**Uncharacterized protein (CLSTN1), Gallus gallus [E1BYQ5]**

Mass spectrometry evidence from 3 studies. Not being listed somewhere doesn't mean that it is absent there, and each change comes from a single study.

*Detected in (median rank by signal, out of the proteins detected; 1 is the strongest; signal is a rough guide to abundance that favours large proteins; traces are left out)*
brain — #2200 of 6300 (1 study)
midbrain — #2900 of 5800 (1 study)

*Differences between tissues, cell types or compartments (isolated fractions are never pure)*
migrasomes (collagen) vs cell body, in Gallus gallus embryo cells: 2.3x higher (n=3)
migrasomes (trypsin) vs cell body, in Gallus gallus embryo cells: 2.1x higher (n=2)